## MIG1 (Regulatory protein MIG1) in Saccharomyces cerevisiae

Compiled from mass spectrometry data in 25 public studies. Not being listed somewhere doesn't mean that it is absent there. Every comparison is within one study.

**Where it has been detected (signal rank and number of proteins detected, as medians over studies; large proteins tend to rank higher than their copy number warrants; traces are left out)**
- cultured cells — #2300 of 4000 (19 studies, middle half 1900 to 2500)

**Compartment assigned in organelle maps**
- nucleus — yeast cells

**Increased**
- prior heat shock vs no heat shock, 1 h glucose starvation — haploid Saccharomyces cerevisiae cells grown in SCD medium — 1.7x (n=4)

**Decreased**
- Zeocin vs untreated, in wild-type cells — chromatin fraction of alpha-factor G1-arrested Saccharomyces cerevisiae cells — 1.5x (n=3)

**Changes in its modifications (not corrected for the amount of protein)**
- S129 phosphorylation (P27705): nitrogen starvation vs exponential growth, wild type — Saccharomyces cerevisiae wild-type cells grown in synthetic dextrose complete medium — 1.6x higher (n=6)
- S179 phosphorylation (P27705): starvation vs exponential growth — Saccharomyces cerevisiae BY4741 cells — 3.4x lower (n=2)
- S218 phosphorylation (P27705): nitrogen starvation vs exponential growth, wild type — Saccharomyces cerevisiae wild-type cells grown in synthetic dextrose complete medium — 3.8x higher (n=6)
- S218 phosphorylation (P27705): starvation vs exponential growth — Saccharomyces cerevisiae BY4741 cells — 3.4x higher (n=2)
- S222 phosphorylation (P27705): starvation vs exponential growth — Saccharomyces cerevisiae BY4741 cells — 11x higher (n=2)
- S230 phosphorylation (P27705): nitrogen starvation vs exponential growth, wild type — Saccharomyces cerevisiae wild-type cells grown in synthetic dextrose complete medium — 22x lower (n=6)
- S240 phosphorylation (P27705): rapamycin for 1 h vs untreated, in npr1 deletion cells — Saccharomyces cerevisiae cells grown in synthetic dextrose complete medium — 13x lower (n=3)
- S268 phosphorylation (P27705): 8 days of starvation vs exponential growth, both untreated — Saccharomyces cerevisiae cells grown in SD medium — quantified only in day 8 untreated (n=3)
- S278 phosphorylation (P27705): 8 days of starvation vs exponential growth, both untreated — Saccharomyces cerevisiae cells grown in SD medium — 3.9x higher (n=3)
- S278 phosphorylation (P27705): nitrogen starvation vs exponential growth, wild type — Saccharomyces cerevisiae wild-type cells grown in synthetic dextrose complete medium — 5.4x lower (n=6)
- S278 phosphorylation (P27705): starvation vs exponential growth — Saccharomyces cerevisiae BY4741 cells — 4.1x higher (n=2)
- S295 phosphorylation (P27705): nitrogen starvation vs exponential growth, wild type — Saccharomyces cerevisiae wild-type cells grown in synthetic dextrose complete medium — 3.1x higher (n=6)
- S3 phosphorylation (P27705): rapamycin for 1 h vs untreated, in npr1 deletion cells — Saccharomyces cerevisiae cells grown in synthetic dextrose complete medium — 2x higher (n=3)
- S302 phosphorylation (P27705): nitrogen starvation vs exponential growth, wild type — Saccharomyces cerevisiae wild-type cells grown in synthetic dextrose complete medium — 15x lower (n=6)
- S302 phosphorylation (P27705): starvation vs exponential growth — Saccharomyces cerevisiae BY4741 cells — 2.1x higher (n=2)
- S303 phosphorylation (P27705): starvation vs exponential growth — Saccharomyces cerevisiae BY4741 cells — 19x higher (n=2)
- S310 phosphorylation (P27705): nitrogen starvation vs exponential growth, wild type — Saccharomyces cerevisiae wild-type cells grown in synthetic dextrose complete medium — 7.5x lower (n=6)
- S310 phosphorylation (P27705): starvation vs exponential growth — Saccharomyces cerevisiae BY4741 cells — 8x higher (n=2)
- S311 phosphorylation (P27705): nitrogen starvation vs exponential growth, wild type — Saccharomyces cerevisiae wild-type cells grown in synthetic dextrose complete medium — 6.4x lower (n=6)
- S311 phosphorylation (P27705): starvation vs exponential growth — Saccharomyces cerevisiae BY4741 cells — 4.4x higher (n=2)
- S314 phosphorylation (P27705): nitrogen starvation vs exponential growth, wild type — Saccharomyces cerevisiae wild-type cells grown in synthetic dextrose complete medium — 8.2x lower (n=6)
- S314 phosphorylation (P27705): starvation vs exponential growth — Saccharomyces cerevisiae BY4741 cells — 3.7x higher (n=2)
- S377 phosphorylation (P27705): rapamycin for 1 h vs untreated, in npr1 deletion cells — Saccharomyces cerevisiae cells grown in synthetic dextrose complete medium — 3x lower (n=3)
- S377 phosphorylation (P27705): nocodazole mitotic arrest (90 min) vs early S-phase (30 min) after release from G1 — W303 Saccharomyces cerevisiae cells synchronized in G1 with alpha factor and released — 1.4x higher (n=3)
- S377 phosphorylation (P27705): nitrogen starvation vs exponential growth, wild type — Saccharomyces cerevisiae wild-type cells grown in synthetic dextrose complete medium — 4.7x lower (n=6)
- S377 phosphorylation (P27705): starvation vs exponential growth — Saccharomyces cerevisiae BY4741 cells — 3.3x higher (n=2)
- S80 phosphorylation (P27705): 8 days of starvation vs exponential growth, both untreated — Saccharomyces cerevisiae cells grown in SD medium — quantified only in day 8 untreated (n=3)
- T236 phosphorylation (P27705): nitrogen starvation vs exponential growth, wild type — Saccharomyces cerevisiae wild-type cells grown in synthetic dextrose complete medium — 2.3x lower (n=6)
- T280 phosphorylation (P27705): nitrogen starvation vs exponential growth, wild type — Saccharomyces cerevisiae wild-type cells grown in synthetic dextrose complete medium — 2.6x lower (n=6)
- T300 phosphorylation (P27705): nitrogen starvation vs exponential growth, wild type — Saccharomyces cerevisiae wild-type cells grown in synthetic dextrose complete medium — 4.1x lower (n=6)
- T369 phosphorylation (P27705): nitrogen starvation vs exponential growth, wild type — Saccharomyces cerevisiae wild-type cells grown in synthetic dextrose complete medium — 2.7x higher (n=6)
- T371 phosphorylation (P27705): 8 days of starvation vs exponential growth, both untreated — Saccharomyces cerevisiae cells grown in SD medium — 2.5x higher (n=3)
- T371 phosphorylation (P27705): nitrogen starvation vs exponential growth, wild type — Saccharomyces cerevisiae wild-type cells grown in synthetic dextrose complete medium — 1.7x higher (n=6)
- T371 phosphorylation (P27705): starvation vs exponential growth — Saccharomyces cerevisiae BY4741 cells — 2.4x higher (n=2)
- T61 phosphorylation (P27705): 8 days of starvation vs exponential growth, both untreated — Saccharomyces cerevisiae cells grown in SD medium — quantified only in day 8 untreated (n=3)